# Chp1 (Calcineurin B homologous protein 1), Mus musculus (entries 1 to 171 of 343)

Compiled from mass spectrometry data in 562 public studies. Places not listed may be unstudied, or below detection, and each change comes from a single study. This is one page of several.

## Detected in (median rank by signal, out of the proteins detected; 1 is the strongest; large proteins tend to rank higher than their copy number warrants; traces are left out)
  liver-recruited macrophages; rank 250 of 4600 (1 study)
  gonadal adipose tissue; rank 410 of 6400 (1 study)
  γδT17 cells; rank 460 of 6100 (1 study)
  gonadal white adipocytes; rank 540 of 7600 (1 study)
  subcutaneous white adipose tissue; rank 510 of 6100 (3 studies, 510 to 850)
  epididymal white adipose tissue; rank 580 of 4800 (5 studies, 420 to 1100)
  kidney glomerulus; rank 820 of 8800 (1 study)
  intestinal epithelial cells; rank 780 of 7300 (1 study)
  small intestine epithelium; rank 650 of 4200 (2 studies, 620 to 680)
  intestinal villus; rank 330 of 1000 (1 study)
  mesangial cells; rank 690 of 3500 (1 study)
  adipose tissue; rank 970 of 6500 (1 study)
  intestine; rank 1000 of 6000 (4 studies, 700 to 1800)
  visceral adipose tissue; rank 1100 of 6300 (2 studies, 920 to 1200)
  small intestine; rank 1200 of 6000 (2 studies, 1100 to 1200)
  lung adenocarcinoma cells; rank 1100 of 5500 (1 study)
  proximal colon; rank 1200 of 5900 (1 study)
  pancreatic cancer organoids; rank 1100 of 5100 (1 study)
  colon epithelium (Mus musculus with Citrobacter rodentium); rank 1200 of 6300 (1 study)
  aorta; rank 1000 of 4400 (3 studies, 720 to 2600)
  gastric epithelial cells; rank 1000 of 4400 (1 study)
  ileum; rank 970 of 3800 (2 studies, 780 to 1200)
  oocytes and preimplantation embryos; rank 840 of 2600 (1 study)
  jejunum; rank 1200 of 5400 (3 studies, 1000 to 1400)
  circle of Willis; rank 1100 of 4000 (1 study)
  kidney tubules; rank 1300 of 6100 (2 studies, 1200 to 1500)
  RAW264.7 cells; rank 1200 of 4900 (5 studies, 360 to 3600)
  alveolar macrophages; rank 1100 of 4000 (1 study)
  gonadal white adipose tissue; rank 590 of 1000 (1 study)
  forebrain; rank 1600 of 7600 (1 study)
  hypothalamus; rank 1400 of 6200 (6 studies, 1200 to 1600)
  prostate; rank 1000 of 3100 (2 studies, 950 to 1100)
  subcutaneous adipose tissue; rank 1500 of 6200 (2 studies, 1100 to 1800)
  pancreatic cancer cells; rank 1600 of 7100 (1 study)
  Neuro-2a cells; rank 1400 of 5200 (4 studies, 1100 to 1900)
  blastocyst; rank 1300 of 4300 (4 studies, 980 to 3000)
  frontal cortex; rank 1500 of 5400 (2 studies, 1300 to 1600)
  bone marrow pro/pre-B cells; rank 1300 of 4200 (1 study)
  peritoneal macrophages; rank 1700 of 6800 (1 study)
  astrocytes; rank 1700 of 6800 (2 studies, 1600 to 1700)
  glomerular endothelial cells; rank 1300 of 4000 (1 study)
  midbrain; rank 1500 of 5100 (1 study)
  pericytes; rank 1500 of 5000 (1 study)
  glomeruli; rank 2100 of 9700 (1 study)
  hematopoietic progenitor cells; rank 1700 of 6600 (1 study)
  small cell lung cancer cells; rank 1600 of 5700 (1 study)
  splenic red pulp macrophages; rank 1700 of 6400 (1 study)
  cardiomyocytes; rank 1600 of 5800 (2 studies, 1300 to 1900)
  calvarial osteoblasts; rank 1500 of 4800 (1 study)
  lung neutrophils; rank 1400 of 4200 (1 study)
  lung fibroblasts; rank 1800 of 7100 (1 study)
  colon epithelial cells; rank 1500 of 4700 (5 studies, 790 to 2900)
  stomach; rank 1900 of 7700 (3 studies, 1600 to 2200)
  brown adipose tissue; rank 1500 of 4600 (9 studies, middle half 1200 to 1800)
  renal proximal tubule cells; rank 990 of 2000 (1 study)
  intestinal organoids; rank 1500 of 4600 (3 studies, 1500 to 1700)
  cecum; rank 1400 of 4200 (1 study)
  primary hepatocytes; rank 1600 of 4900 (2 studies, 480 to 2700)
  cardiac outflow tract; rank 1800 of 6200 (1 study)
  MH22a cells; rank 1800 of 6300 (1 study)
  bone marrow neutrophils; rank 1400 of 4100 (2 studies, 1000 to 1900)
  distal colon; rank 1800 of 6000 (1 study)
  large intestine; rank 1900 of 7300 (1 study)
  C2C12 myotubes; rank 1400 of 3700 (4 studies, 1100 to 2100)
  thalamus; rank 2200 of 8800 (1 study)
  kidney; rank 1600 of 5100 (24 studies, middle half 1500 to 1800)
  CLU177 cells; rank 1500 of 4100 (1 study)
  spinal cord neural stem cells; rank 1700 of 5400 (1 study)
  nucleus accumbens; rank 1700 of 5400 (1 study)
  cerebellum; rank 1900 of 6600 (5 studies, 1600 to 3300)
  heart left ventricle; rank 1600 of 4600 (2 studies, 1300 to 2000)
  cortex; rank 1800 of 5400 (2 studies, 1200 to 2300)
  pancreatic epithelial cells; rank 1800 of 5400 (1 study)
  cultured hippocampal neurons; rank 1600 of 4400 (1 study)
  back skin dermis; rank 1100 of 1900 (1 study)
  cerebral microvessels; rank 1200 of 2300 (1 study)
  trachea; rank 870 of 1300 (1 study)
  colon; rank 1700 of 4800 (7 studies, 1300 to 2500)
  brain; rank 1900 of 5800 (35 studies, middle half 1600 to 2300)
  diaphragm; rank 2000 of 6100 (1 study)
  skeletal muscle fibers; rank 1100 of 1800 (1 study)
  hepatocytes; rank 1600 of 3900 (5 studies, 200 to 3400)
  femur; rank 2000 of 6200 (1 study)
  sciatic nerve; rank 2000 of 6400 (5 studies, 1700 to 2200)
  spinal cord; rank 1900 of 5400 (2 studies, 1800 to 1900)
  corpus callosum; rank 1800 of 5100 (2 studies, 1500 to 2100)
  bone marrow inflammatory monocytes; rank 2100 of 6700 (1 study)
  fibroblasts; rank 2000 of 6400 (2 studies, 2000 to 2100)
  dorsal root ganglion; rank 2300 of 7900 (3 studies, 1300 to 2500)
  glomerulus; rank 1700 of 4200 (5 studies, 1200 to 1900)
  cerebral cortex; rank 2100 of 6300 (11 studies, middle half 1600 to 2300)
  liver; rank 1900 of 5100 (74 studies, middle half 1600 to 2300)
  ear dermis; rank 1200 of 2000 (1 study)
  left ventricle; rank 1900 of 4900 (4 studies, 1600 to 2200)
  pelvis; rank 2100 of 6100 (1 study)
  cecal submucosal edema; rank 1200 of 2100 (1 study)
  tendon; rank 1600 of 3600 (1 study)
  morula; rank 1800 of 4300 (2 studies, 840 to 2700)
  forearm bone; rank 2200 of 6400 (1 study)
  spleen; rank 2400 of 7800 (8 studies, middle half 2200 to 3000)
  embryonic fibroblasts; rank 2200 of 6400 (21 studies, middle half 1700 to 2700)
  abscess interface (Mus musculus with Staphylococcus aureus); rank 1300 of 2200 (1 study)
  pre-B cells; rank 1500 of 3100 (1 study)
  thymus; rank 2400 of 7800 (3 studies, 2000 to 2500)
  mast cells; rank 2200 of 6600 (1 study)
  LM3 cells; rank 2100 of 5800 (1 study)
  hippocampus; rank 1900 of 4800 (31 studies, middle half 1700 to 2300)
  left atrium; rank 2100 of 5500 (1 study)
  hepatoma cells; rank 2600 of 8600 (1 study)
  metaphase II oocytes; rank 1100 of 1600 (1 study)
  paw skin; rank 2400 of 6900 (2 studies)
  E0771 cells; rank 2200 of 6000 (1 study)
  GT1-7 cells; rank 1700 of 3700 (1 study)
  macrophages; rank 2100 of 5500 (2 studies, 1500 to 2800)
  right atrium; rank 2200 of 5500 (1 study)
  Pfa1 cells; rank 1900 of 4100 (1 study)
  lung; rank 2300 of 5800 (17 studies, middle half 1800 to 2900)
  C2C12 cells; rank 2300 of 6100 (2 studies, 2000 to 2600)
  Hepa 1-6 cells; rank 2400 of 6100 (2 studies, 1600 to 3100)
  skin; rank 1600 of 2700 (3 studies, 1500 to 1700)
  tibialis anterior muscle; rank 1500 of 2400 (2 studies, 1300 to 1700)
  bone marrow; rank 2300 of 5800 (2 studies, 1800 to 2900)
  AML12 cells; rank 2000 of 4100 (3 studies, 1500 to 2100)
  heart; rank 2100 of 4400 (21 studies, middle half 1500 to 2400)
  liver endothelial cells; rank 2000 of 4100 (1 study)
  skeletal muscle; rank 1900 of 3700 (10 studies, middle half 1700 to 2000)
  BV-2 cells; rank 2500 of 6200 (3 studies, 1900 to 3000)
  hippocampal neurons; rank 2700 of 7300 (2 studies, 2500 to 2900)
  right ventricle; rank 2200 of 4900 (3 studies, 1700 to 2400)
  B16-F10 cells; rank 2700 of 7400 (1 study)
  striatum; rank 2400 of 5700 (7 studies, 1200 to 2700)
  full-grown oocytes; rank 2000 of 3800 (2 studies, 1900 to 2000)
  cortical thymic epithelial cells; rank 1700 of 2900 (1 study)
  prefrontal cortex; rank 2500 of 6200 (3 studies, 1900 to 2600)
  liver sinusoidal endothelial cells; rank 2600 of 6500 (1 study)
  brain endothelial cells; rank 2200 of 4900 (4 studies, 2000 to 2500)
  anterior presomitic mesoderm; rank 2800 of 7500 (1 study)
  bone marrow-derived macrophages; rank 2600 of 6300 (5 studies, 2400 to 3100)
  pancreatic islets; rank 2700 of 7200 (4 studies, 2100 to 3700)
  hippocampal CA pyramidal cell layer; rank 2000 of 3800 (1 study)
  Hoxb8-derived neutrophils; rank 2000 of 3900 (1 study)
  muscle-tendon junction; rank 1900 of 3400 (1 study)
  synovial fluid cells; rank 1800 of 3100 (1 study)
  oocytes; rank 2000 of 3600 (3 studies, 1200 to 2200)
  NIH-3T3 cells; rank 2500 of 5700 (5 studies, 2100 to 3200)
  somites; rank 2900 of 7500 (1 study)
  1-cell embryo; rank 1600 of 2500 (1 study)
  sperm; rank 2200 of 4600 (2 studies, 2000 to 2500)
  sublingual gland; rank 2100 of 3900 (1 study)
  back skin; rank 2000 of 3600 (1 study)
  intestinal crypts; rank 2100 of 3800 (2 studies, 1700 to 2500)
  cortical neurons; rank 2600 of 5800 (6 studies, 1500 to 3700)
  saliva; rank 1800 of 2700 (1 study)
  granulosa cells; rank 1900 of 3200 (1 study)
  retina; rank 2300 of 4600 (6 studies, 490 to 3700)
  gastrocnemius muscle; rank 2100 of 3800 (4 studies, 1200 to 2300)
  hippocampal graft (Homo sapiens with Mus musculus); rank 3000 of 7600 (1 study)
  submandibular gland; rank 2100 of 3900 (1 study)
  embryonic cerebral cortex; rank 2700 of 6200 (2 studies, 1900 to 3500)
  MutuDC cells; rank 2800 of 6400 (1 study)
  skin fibroblasts; rank 2500 of 5400 (1 study)
  calvaria; rank 2300 of 4600 (1 study)
  posterior presomitic mesoderm; rank 3000 of 7400 (1 study)
  iKras PDAC cells; rank 2500 of 5100 (1 study)
  rectus femoris muscle; rank 1800 of 2700 (1 study)
  muscle satellite cells; rank 1800 of 2700 (1 study)
  Ba/F3 cells; rank 2600 of 5300 (2 studies, 2500 to 2700)
  MEF cells; rank 2500 of 5100 (1 study)
  muscle; rank 2100 of 3500 (2 studies, 1800 to 2300)
  heart infarct border zone; rank 1900 of 2900 (1 study)
  dentate gyrus granule cell layer; rank 2200 of 3700 (1 study)